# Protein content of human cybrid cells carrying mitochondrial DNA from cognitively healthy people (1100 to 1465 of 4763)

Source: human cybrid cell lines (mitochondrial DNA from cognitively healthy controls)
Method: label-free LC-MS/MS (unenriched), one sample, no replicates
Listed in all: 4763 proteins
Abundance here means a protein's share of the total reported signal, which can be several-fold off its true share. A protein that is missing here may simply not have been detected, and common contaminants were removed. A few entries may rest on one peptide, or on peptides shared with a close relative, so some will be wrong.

symbol	name	share (ppm)
MSI2	Musashi RNA binding protein 2	89
PHF5A	PHD finger-like domain-containing protein 5A	89
SEC11A	Signal peptidase complex catalytic subunit SEC11A	89
NUP50	Nuclear pore complex protein Nup50	88
BRD3	Bromodomain-containing protein 3	88
SARS1	serine--tRNA ligase	88
PPP5C	Serine/threonine-protein phosphatase 5	88
EDC4	Enhancer of mRNA-decapping protein 4	88
MRE11	Double-strand break repair protein MRE11	88
TMX1	Thioredoxin-related transmembrane protein 1	88
GNL3	Guanine nucleotide-binding protein-like 3	88
PRRC2A	Protein PRRC2A	88
CEBPZ	CCAAT/enhancer-binding protein zeta	88
MAGOHB	Protein mago nashi homolog 2	88
NSFL1C	NSFL1 cofactor p47	87
UBE2K	Ubiquitin-conjugating enzyme E2 K	87
FAM98B	Protein FAM98B	87
UBR4	E3 ubiquitin-protein ligase UBR4	87
APMAP	Adipocyte plasma membrane-associated protein	87
TOMM34	Mitochondrial import receptor subunit TOM34	87
NDUFA13	NADH dehydrogenase [ubiquinone] 1 alpha subcomplex subunit 13	87
RPL37A	Large ribosomal subunit protein eL43	87
ARPC1A	Actin-related protein 2/3 complex subunit 1A	87
DRG1	Developmentally-regulated GTP-binding protein 1	87
GNS	N-acetylglucosamine-6-sulfatase	86
TLN2	Talin-2	86
SRM	Spermidine synthase	86
TPP2	Tripeptidyl-peptidase 2	86
HSD17B11	Estradiol 17-beta-dehydrogenase 11	86
FNBP1L	Formin-binding protein 1-like	86
CLINT1	Clathrin interactor 1	86
ETF1	Eukaryotic peptide chain release factor subunit 1	86
ARPC5L	Actin-related protein 2/3 complex subunit 5-like protein	85
GPS1	COP9 signalosome complex subunit 1	85
H0YC42	Tumor protein D52	85
TUBG1	Tubulin gamma-1 chain	85
ETFB	Electron transfer flavoprotein subunit beta	85
G6PD	Glucose-6-phosphate 1-dehydrogenase	84
ARHGEF4	Rho guanine nucleotide exchange factor 4	84
EIF2S3	Eukaryotic translation initiation factor 2 subunit 3	84
LIMCH1	LIM and calponin homology domains-containing protein 1	84
U2SURP	U2 snRNP-associated SURP motif-containing protein	84
CHAMP1	Chromosome alignment-maintaining phosphoprotein 1	84
CISD2	CDGSH iron-sulfur domain-containing protein 2	83
PTPA	Serine/threonine-protein phosphatase 2A activator	83
LGALS3	Galectin-3	83
SEC16A	Protein transport protein Sec16A	83
EMD	Emerin	83
CLTB	Clathrin light chain B	83
CFDP1	Craniofacial development protein 1	83
C11orf96	Uncharacterized protein C11orf96	83
NME4	Nucleoside diphosphate kinase	83
EPN1	Epsin-1	82
FKBP2	peptidylprolyl isomerase	82
MAGED2	Melanoma-associated antigen D2	82
ATP5F1E	ATP synthase F(1) complex subunit epsilon, mitochondrial	81
PRPF3	U4/U6 small nuclear ribonucleoprotein Prp3	81
MRI1	Methylthioribose-1-phosphate isomerase	81
PHOX2B	Paired mesoderm homeobox protein 2B	81
AGK	Acylglycerol kinase, mitochondrial	81
SUCLG2	Succinate--CoA ligase [GDP-forming] subunit beta, mitochondrial	81
RBM25	RNA-binding protein 25	80
PSMD10	26S proteasome non-ATPase regulatory subunit 10	80
ADD1	Adducin 1	80
PSMB1	Proteasome subunit beta type-1	80
GNG8	Guanine nucleotide-binding protein G(I)/G(S)/G(O) subunit gamma-8	79
UBR7	Putative E3 ubiquitin-protein ligase UBR7	79
PSMD9	26S proteasome non-ATPase regulatory subunit 9	79
SNX1	Sorting nexin-1	79
RECQL	ATP-dependent DNA helicase Q1	79
STUB1	E3 ubiquitin-protein ligase CHIP	79
MDC1	Mediator of DNA damage checkpoint protein 1	78
CD2BP2	CD2 antigen cytoplasmic tail-binding protein 2	78
GRWD1	Glutamate-rich WD repeat-containing protein 1	78
CTNNBL1	Catenin beta like 1	78
NDUFS8	NADH dehydrogenase [ubiquinone] iron-sulfur protein 8, mitochondrial	78
SF3B5	Splicing factor 3B subunit 5	78
TRIR	Telomerase RNA component interacting RNase	78
DECR1	2,4-dienoyl-CoA reductase [(3E)-enoyl-CoA-producing], mitochondrial	78
COPS8	COP9 signalosome complex subunit 8	78
MRPL9	Large ribosomal subunit protein bL9m	78
PSMB4	Proteasome subunit beta type-4	78
DHRS7	Dehydrogenase/reductase SDR family member 7	78
HUWE1	E3 ubiquitin-protein ligase HUWE1	78
SMARCC2	SWI/SNF complex subunit SMARCC2	78
TCAF1	TRPM8 channel-associated factor 1	78
DIABLO	Diablo IAP-binding mitochondrial protein	77
DRAP1	DR1 associated protein 1	77
TXNRD1	Thioredoxin reductase 1, cytoplasmic	77
LSM6	U6 snRNA-associated Sm-like protein LSm6	77
RAVER1	Ribonucleoprotein, PTB binding 1	77
ELAVL4	ELAV-like protein	77
MAPK1	Mitogen-activated protein kinase 1	77
CRK	Adapter molecule crk	77
FKBP1A	Peptidyl-prolyl cis-trans isomerase FKBP1A	77
ATP13A1	Endoplasmic reticulum transmembrane helix translocase	77
PUS7	Pseudouridylate synthase 7 homolog	76
TECR	Very-long-chain enoyl-CoA reductase	76
ATP5IF1	ATPase inhibitor, mitochondrial	76
FAM136A	Protein FAM136A	76
RRS1	Ribosome biogenesis regulatory protein homolog	76
SELENOH	Selenoprotein H	76
ECI1	Enoyl-CoA delta isomerase 1, mitochondrial	76
BRIX1	Ribosome biogenesis protein BRX1 homolog	76
SPIN1	Spindlin-1	75
SAP18	Histone deacetylase complex subunit SAP18	75
NAA10	N-alpha-acetyltransferase 10	75
TIPRL	TIP41-like protein	75
HMOX2	heme oxygenase (biliverdin-producing)	75
PRPF4	U4/U6 small nuclear ribonucleoprotein Prp4	74
POLR2B	DNA-directed RNA polymerase II subunit RPB2	74
SNX6	Sorting nexin	74
GLG1	Golgi apparatus protein 1	74
RTN3	Reticulon-3	74
CDKN2C	Cyclin-dependent kinase 4 inhibitor C	74
KIF2A	Kinesin-like protein	74
ZPR1	Zinc finger protein ZPR1	74
G3BP2	Ras GTPase-activating protein-binding protein 2	74
LASP1	LIM and SH3 domain protein 1	73
RFC2	Replication factor C subunit 2	73
DBNL	Drebrin-like protein	73
PFKL	ATP-dependent 6-phosphofructokinase, liver type	73
WIZ	WIZ zinc finger	73
GATAD2A	Transcriptional repressor p66-alpha	73
ARFIP1	Arfaptin-1	73
PRAF2	PRA1 family protein 2	73
RUFY3	Protein RUFY3	73
NDUFV2	NADH dehydrogenase [ubiquinone] flavoprotein 2, mitochondrial	73
EBNA1BP2	EBNA1 binding protein 2	73
MARCKSL1	MARCKS-related protein	73
DLK1	Protein delta homolog 1	73
UBFD1	Ubiquitin domain-containing protein UBFD1	73
SUPT6H	Transcription elongation factor SPT6	72
PMPCA	Peptidase, mitochondrial processing subunit alpha	72
PPIL1	Peptidyl-prolyl cis-trans isomerase-like 1	72
IRF2BPL	Probable E3 ubiquitin-protein ligase IRF2BPL	72
RO60	RNA-binding protein RO60	72
GRSF1	G-rich sequence factor 1	72
MACROD1	Mono-ADP ribosylhydrolase 1	72
SUPT4H1	Transcription elongation factor SPT4	71
MRPL49	Large ribosomal subunit protein mL49	71
RPA2	Replication protein A 32 kDa subunit	71
PTRH2	aminoacyl-tRNA hydrolase	71
HNRNPH2	Heterogeneous nuclear ribonucleoprotein H2	71
S100A10	Protein S100-A10	71
H3C15	Histone H3.2	71
SNCA	Alpha-synuclein	71
ARL3	ADP-ribosylation factor-like protein 3	70
PTGES2	Prostaglandin E synthase 2	70
CNOT1	CCR4-NOT transcription complex subunit 1	70
BOP1	Ribosome biogenesis protein BOP1	70
DIS3	Exosome complex exonuclease RRP44	70
NOL3	Nucleolar protein 3	70
DAZAP1	DAZ-associated protein 1	70
MAGEA10	Melanoma-associated antigen 10	69
NTPCR	Chromosome 1 open reading frame 57, isoform CRA_a	69
FLOT2	Flotillin	69
PAIP1	Polyadenylate-binding protein-interacting protein 1	69
ERP44	Endoplasmic reticulum resident protein 44	69
SAMM50	Sorting and assembly machinery component 50 homolog	69
SON	Protein SON	69
BCL2L2-PABPN1	BCL2L2-PABPN1 readthrough	69
KLC2	Kinesin light chain 2	69
PPM1B	Protein phosphatase 1B	69
HINT2	Adenosine 5'-monophosphoramidase HINT2	68
NELFCD	Negative elongation factor complex member C/D	68
UQCRQ	Cytochrome b-c1 complex subunit 8	68
PPP1R12A	Protein phosphatase 1 regulatory subunit 12A	68
ACO2	Aconitase 2	68
WDHD1	WD repeat and HMG-box DNA-binding protein 1	68
PSMB5	Proteasome subunit beta type-5	68
ERO1A	ERO1-like protein alpha	67
PGRMC2	Membrane-associated progesterone receptor component 2	67
CLASP1	Cytoplasmic linker associated protein 1	67
H2AC25	Histone H2A type 3	67
PPP1CB	Serine/threonine-protein phosphatase	67
PEA15	Astrocytic phosphoprotein PEA-15	66
TMOD1	Tropomodulin-1	66
TMOD3	Tropomodulin-3	66
MPHOSPH10	U3 small nucleolar ribonucleoprotein protein MPP10	66
MAOA	Amine oxidase [flavin-containing] A	66
NAMPT	Nicotinamide phosphoribosyltransferase	66
RBM12	RNA-binding protein 12	66
PREP	Prolyl endopeptidase	66
WDR18	WD repeat-containing protein 18	66
SCOC	Short coiled-coil protein	66
SCAMP1	Secretory carrier-associated membrane protein 1	66
HSPA4L	Heat shock 70 kDa protein 4L	66
UBE2D3	Ubiquitin conjugating enzyme E2 D3	65
IRF2BP1	Interferon regulatory factor 2-binding protein 1	65
RRP1	Ribosomal RNA processing protein 1 homolog A	65
STK26	Serine/threonine kinase 26	65
BZW2	eIF5-mimic protein 1	65
POLR2L	DNA-directed RNA polymerases I, II, and III subunit RPABC5	65
CAPN1	Calpain-1 catalytic subunit	65
CPNE1	Copine 1	65
RBBP7	Histone-binding protein RBBP7	65
MIX23	Protein MIX23	64
PPME1	Protein phosphatase methylesterase 1	64
DCP1A	mRNA-decapping enzyme 1A	64
HACD3	Very-long-chain (3R)-3-hydroxyacyl-CoA dehydratase 3	64
DDX50	ATP-dependent RNA helicase DDX50	64
UMPS	Uridine 5'-monophosphate synthase	64
PHC2	Polyhomeotic homolog 2	64
ZC3HAV1L	Zinc finger CCCH-type antiviral protein 1-like	64
LIG3	DNA ligase 3	64
RRM1	Ribonucleoside-diphosphate reductase large subunit	64
CGGBP1	CGG triplet repeat-binding protein 1	64
NIPSNAP2	Protein NipSnap homolog 2	64
AP3D1	AP-3 complex subunit delta	63
NPC2	NPC intracellular cholesterol transporter 2	63
IGF2R	Cation-independent mannose-6-phosphate receptor	63
DDX39A	ATP-dependent RNA helicase DDX39A	63
PC	Pyruvate carboxylase, mitochondrial	63
TRMT10C	tRNA methyltransferase 10 homolog C	62
NCBP1	Nuclear cap-binding protein subunit 1	62
CTBP2	C-terminal-binding protein 2	62
ARL6IP5	PRA1 family protein 3	62
ATP1A3	ATPase Na+/K+ transporting subunit alpha 3	62
PLAA	Phospholipase A-2-activating protein	62
PHAX	Phosphorylated adapter RNA export protein	62
GTF3C1	General transcription factor 3C polypeptide 1	62
MRPL3	Mitochondrial ribosomal protein L3	62
PCDH9	Protocadherin-9	62
CORO1B	Coronin-1B	62
GOLGA2	Golgin A2	62
ATP1B3	Sodium/potassium-transporting ATPase subunit beta-3	62
RBM17	Splicing factor 45	61
GTF2F1	General transcription factor IIF subunit 1	61
XPO7	Exportin 7	61
RAB1A	Ras-related protein Rab-1A	61
PHF6	PHD finger protein 6	61
TSR1	Pre-rRNA-processing protein TSR1 homolog	61
PAPSS1	Bifunctional 3'-phosphoadenosine 5'-phosphosulfate synthase 1	61
RAB10	Ras-related protein Rab-10	61
LLPH	Protein LLP homolog	61
WTAP	Pre-mRNA-splicing regulator WTAP	61
PEX19	Peroxisomal biogenesis factor 19	60
UHRF1	E3 ubiquitin-protein ligase UHRF	60
ZNF83	Alternative protein ZNF83	60
TATDN1	TatD DNase domain containing 1	60
SBDS	Ribosome maturation protein SBDS	60
PSPC1	Paraspeckle component 1	60
TIMM13	Mitochondrial import inner membrane translocase subunit Tim13	60
THYN1	Thymocyte nuclear protein 1	60
GABARAPL2	Gamma-aminobutyric acid receptor-associated protein-like 2	60
WDR43	WD repeat-containing protein 43	60
RBM28	RNA-binding protein 28	60
SRC	Proto-oncogene tyrosine-protein kinase Src	59
GSTK1	Glutathione S-transferase kappa 1	59
MRPL13	Large ribosomal subunit protein uL13m	59
MYDGF	Myeloid-derived growth factor	59
SUCLA2	Succinate--CoA ligase	59
AP2A1	AP-2 complex subunit alpha-1	59
ARPC1B	Actin-related protein 2/3 complex subunit 1B	59
GCSH	Glycine cleavage system H protein, mitochondrial	59
TPM1	Tropomyosin 1	59
TOR1AIP1	Torsin 1A interacting protein 1	59
BCAS2	Pre-mRNA-splicing factor SPF27	59
GSDME	Gasdermin-E	59
CDK5	Cyclin-dependent kinase 5	59
UBE2H	Ubiquitin-conjugating enzyme E2 H	59
MRPS31	Small ribosomal subunit protein mS31	58
NUP88	Nuclear pore complex protein Nup88	58
SSBP3	Single-stranded DNA-binding protein 3	58
PCMT1	Protein-L-isoaspartate (D-aspartate) O-methyltransferase	58
RNMT	mRNA cap guanine-N(7) methyltransferase	58
TAF7	Transcription initiation factor TFIID subunit 7	58
NELFA	Negative elongation factor complex member A	58
CPSF3	Cleavage and polyadenylation specificity factor subunit 3	58
MBD3	Methyl-CpG-binding domain protein 3	58
PYGB	Glycogen phosphorylase, brain form	57
NDUFS2	NADH dehydrogenase [ubiquinone] iron-sulfur protein 2, mitochondrial	57
PTRHD1	Putative peptidyl-tRNA hydrolase PTRHD1	57
GM2A	Ganglioside GM2 activator	57
ATP6V1C1	V-type proton ATPase subunit C 1	57
ATP6V1F	V-type proton ATPase subunit F	57
SEC63	Translocation protein SEC63 homolog	57
BIN1	Myc box-dependent-interacting protein 1	57
NCKAP1	Nck-associated protein 1	57
DPM1	Dolichol-phosphate mannosyltransferase subunit 1	56
NEFM	Neurofilament medium polypeptide	56
CTTNBP2NL	CTTNBP2 N-terminal-like protein	56
NDUFAF4	NADH dehydrogenase [ubiquinone] 1 alpha subcomplex assembly factor 4	56
RDX	Radixin	56
TARDBP	TAR DNA-binding protein 43	56
ADSS2	Adenylosuccinate synthetase isozyme 2	56
CRKL	Crk-like protein	56
ATP5MG	ATP synthase F(0) complex subunit g, mitochondrial	56
ILKAP	Integrin-linked kinase-associated serine/threonine phosphatase 2C	56
TRIM24	Transcription intermediary factor 1-alpha	56
VTA1	Vacuolar protein sorting-associated protein VTA1 homolog	56
A0A1W2PRB8	Cofactor required for Sp1 transcriptional activation subunit 6	55
CKS1B	Cyclin-dependent kinases regulatory subunit 1	55
FAF1	FAS-associated factor 1	55
KPNA4	Importin subunit alpha-3	55
CPD	Carboxypeptidase D	55
USP7	Ubiquitin carboxyl-terminal hydrolase 7	55
PRDX4	Peroxiredoxin-4	55
CCDC124	Coiled-coil domain-containing protein 124	55
ABCB1	ATP-dependent translocase ABCB1	55
EIF3L	Eukaryotic translation initiation factor 3 subunit L	55
OGDH	oxoglutarate dehydrogenase (succinyl-transferring)	55
TPX2	Targeting protein for Xklp2	54
RNF20	E3 ubiquitin-protein ligase BRE1A	54
ACYP1	Acylphosphatase	54
PDS5A	Sister chromatid cohesion protein PDS5 homolog A	54
STXBP1	Syntaxin-binding protein 1	54
UBL4A	Ubiquitin-like protein 4A	54
SYNE2	Nesprin-2	54
LAMP2	Lysosome-associated membrane glycoprotein 2	54
ZC3H14	Zinc finger CCCH domain-containing protein 14	54
PLCG1	1-phosphatidylinositol 4,5-bisphosphate phosphodiesterase gamma-1	54
MTHFD1L	formate--tetrahydrofolate ligase	54
PGLS	6-phosphogluconolactonase	54
EPS15L1	Epidermal growth factor receptor substrate 15-like 1	54
NDUFB4	NADH dehydrogenase [ubiquinone] 1 beta subcomplex subunit 4	54
ADNP	Activity dependent neuroprotector homeobox	54
RAB18	Ras-related protein Rab-18	53
VPS25	Vacuolar protein-sorting-associated protein 25	53
SNX3	Sorting nexin-3	53
BROX	BRO1 domain-containing protein BROX	53
PFKP	ATP-dependent 6-phosphofructokinase	53
AP1B1	AP-1 complex subunit beta-1	53
TMEM230	Transmembrane protein 230	53
NUCB2	Nucleobindin-2	53
COPS4	COP9 signalosome complex subunit 4	53
CHTOP	Chromatin target of PRMT1 protein	53
P4HA1	Prolyl 4-hydroxylase subunit alpha-1	53
FUNDC2	FUN14 domain-containing protein 2	53
SEC23B	Protein transport protein Sec23B	53
DNPH1	5-hydroxymethyl-dUMP N-hydrolase	52
PRXL2A	Peroxiredoxin-like 2A	52
SH3GLB2	SH3 domain containing GRB2 like, endophilin B2	52
SDF2L1	Stromal cell-derived factor 2-like protein 1	52
SEC62	Translocation protein SEC62	52
CYC1	Cytochrome c1, heme protein, mitochondrial	52
MYL6B	Myosin light chain 6B	52
ARL8B	ADP-ribosylation factor-like protein 8B	52
RPRD2	Regulation of nuclear pre-mRNA domain-containing protein 2	52
PIN4	Peptidyl-prolyl cis-trans isomerase NIMA-interacting 4	52
SCAMP2	Secretory carrier-associated membrane protein 2	52
NUP153	Nuclear pore complex protein Nup153	52
TERF2IP	Telomeric repeat-binding factor 2-interacting protein 1	52
SAR1A	Small COPII coat GTPase SAR1A	52
SIN3A	SIN3 transcription regulator family member A	51
MRPL11	Large ribosomal subunit protein uL11m	51
STT3A	Dolichyl-diphosphooligosaccharide--protein glycosyltransferase subunit STT3A	51
SMNDC1	Survival of motor neuron-related-splicing factor 30	51
CHMP4A	Charged multivesicular body protein 4a	51
UBE2Z	Ubiquitin-conjugating enzyme E2 Z	51
CSRP1	Cysteine and glycine-rich protein 1	51
XPO5	Exportin-5	51
STRBP	Spermatid perinuclear RNA-binding protein	51
STAT1	Signal transducer and activator of transcription	51
ISY1	Pre-mRNA-splicing factor ISY1 homolog	50
NDUFS7	NADH dehydrogenase [ubiquinone] iron-sulfur protein 7, mitochondrial	50
GCH1	GTP cyclohydrolase 1	50
MOGS	Mannosyl-oligosaccharide glucosidase	50
CMC1	COX assembly mitochondrial protein homolog	50
FSD1	Fibronectin type III and SPRY domain-containing protein 1	50
MT-ATP6	ATP synthase F(0) complex subunit a	50
RAMAC	RNA guanine-N7 methyltransferase activating subunit	50
ELP1	Elongator complex protein 1	50
NDUFB3	NADH dehydrogenase [ubiquinone] 1 beta subcomplex subunit 3	50
NCAPG	Condensin complex subunit 3	50